== PE O-16:0_18:0 ==

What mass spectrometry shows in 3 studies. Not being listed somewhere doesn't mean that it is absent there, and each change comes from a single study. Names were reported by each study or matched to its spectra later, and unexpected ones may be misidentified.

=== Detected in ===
* MCF-7 cells (Homo sapiens): 1 study
* T-47D cells (Homo sapiens): 1 study
* A549 cells (Homo sapiens): 1 study
* bone marrow-derived macrophages (Mus musculus): 1 study

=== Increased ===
* bone marrow-derived macrophages from male C57BL/6J mice | TLR2 ligand (48 h) vs untreated | quantified only in TLR2 (n=4)
* bone marrow-derived macrophages from male C57BL/6J mice | TLR7 ligand (48 h) vs untreated | quantified only in TLR7 (n=4)
* bone marrow-derived macrophages from male C57BL/6J mice | TLR9 ligand (48 h) vs untreated | quantified only in TLR9 (n=4)
* bone marrow-derived macrophages differentiated in culture from C57BL/6J mice | TLR2 ligand (24 h) vs untreated | 1.6× (n=4)
* bone marrow-derived macrophages differentiated in culture from C57BL/6J mice | TLR7 ligand (24 h) vs untreated | 2× (n=4)
* bone marrow-derived macrophages differentiated in culture from C57BL/6J mice | TLR9 ligand (24 h) vs untreated | 1.7× (n=4)
* bone marrow-derived macrophages differentiated in culture from C57BL/6J mice | TLR2 ligand (48 h) vs untreated | 4.5× (n=4); this study has 3 more such comparisons
* bone marrow-derived macrophages from C57BL/6J mice | TLR2 ligand (48 h) vs untreated, wild type | 3.8× (n=4)
* bone marrow-derived macrophages from C57BL/6J mice | TLR4 ligand (48 h) vs untreated, wild type | 2.4× (n=4)
* bone marrow-derived macrophages from C57BL/6J mice | TLR2 ligand (48 h) vs untreated, TRIF knockout | 3.1× (n=4)
* bone marrow-derived macrophages from C57BL/6J mice | TLR3 ligand (48 h) vs untreated, TRIF knockout | 3.6× (n=4)
* bone marrow-derived macrophages from C57BL/6J mice | TLR4 ligand (48 h) vs untreated, TRIF knockout | 2.7× (n=3)
* bone marrow-derived macrophages from C57BL/6J mice | TLR2 ligand (48 h) vs untreated | 2.9× (n=4)
* bone marrow-derived macrophages from C57BL/6J mice | TLR4 ligand (48 h) vs untreated | 2.1× (n=4)
* bone marrow-derived macrophages from C57BL/6J mice | TLR7 ligand (48 h) vs untreated | 4.4× (n=4)
* bone marrow-derived macrophages from C57BL/6J mice | TLR9 ligand (48 h) vs untreated | 3.7× (n=4)
* bone marrow-derived macrophages from C57BL/6J mice | TLR4 ligand (48 h) vs untreated, in MyD88 knockout | 2.8× (n=4)
* bone marrow-derived macrophages from C57BL/6J mice, wild-type | TLR4 ligand vs untreated | 3.2× (n=4)
* bone marrow-derived macrophages from C57BL/6J mice, wild-type | TLR4 ligand plus interferon-gamma vs untreated | 1.5× (n=4)
* bone marrow-derived macrophages from C57BL/6J mice, IFNAR knockout | interferon-gamma vs untreated, in IFNAR knockout cells | 1.7× (n=4)
* bone marrow-derived macrophages from C57BL/6J mice, IFNAR knockout | TLR4 ligand vs untreated, in IFNAR knockout cells | 2.5× (n=4)
* bone marrow-derived macrophages from C57BL/6J mice, IFNAR knockout | TLR4 ligand plus interferon-gamma vs untreated, in IFNAR knockout cells | 1.8× (n=4)
* human T-47D breast cancer cells | palbociclib (200 nM, 7 days) vs DMSO | 1.5× (n=4)

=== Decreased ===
* bone marrow-derived macrophages differentiated in culture from C57BL/6J mice | TLR3 ligand (24 h) vs untreated | 1.9× (n=4)